## Arabidopsis thaliana DNA-binding bromodomain-containing protein (At1g58025)

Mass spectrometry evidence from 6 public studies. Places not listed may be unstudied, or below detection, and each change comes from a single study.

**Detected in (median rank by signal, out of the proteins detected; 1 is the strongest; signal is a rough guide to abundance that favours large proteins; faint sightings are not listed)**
• seedling: no. 3500 of 5800 (1 study)
• whole plant: no. 5500 of 10000 (1 study)

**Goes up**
• 24 h white light vs 0 h (etiolated) [whole seedlings of Arabidopsis thaliana Col-0 grown 3 days in the dark]: 7.7× (n=3)
• 48 h white light vs 0 h (etiolated) [whole seedlings of Arabidopsis thaliana Col-0 grown 3 days in the dark]: 12× (n=3)
• 72 h white light vs 0 h (etiolated) [whole seedlings of Arabidopsis thaliana Col-0 grown 3 days in the dark]: 17× (n=3)
• 96 h white light vs 0 h (etiolated) [whole seedlings of Arabidopsis thaliana Col-0 grown 3 days in the dark]: 10× (n=3)

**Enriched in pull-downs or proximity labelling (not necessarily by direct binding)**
• VRN1-FLAG line #37 IP vs IP in wild type without the transgene [anti-FLAG immunoprecipitates from crosslinked nuclei of Arabidopsis thaliana seedlings]: 5× (n=2)
• SWP73B-YFP pull-down vs YFP-only control [anti-GFP pull-downs from three-week-old Arabidopsis thaliana plants]: 120× (n=6)
• SWI3D-YFP pull-down vs YFP-only control [anti-GFP pull-downs from three-week-old Arabidopsis thaliana plants]: 8.7× (n=3)
• BSH-YFP pull-down vs YFP-only control [anti-GFP pull-downs from three-week-old Arabidopsis thaliana plants]: 190× (n=4)
• histone H2B-TurboID pull-down vs nuclear TurboID-YFP control [biotin-labelled streptavidin pull-downs from transgenic Arabidopsis thaliana seedlings expressing nuclear TurboID-YFP]: 6.6× (n=3)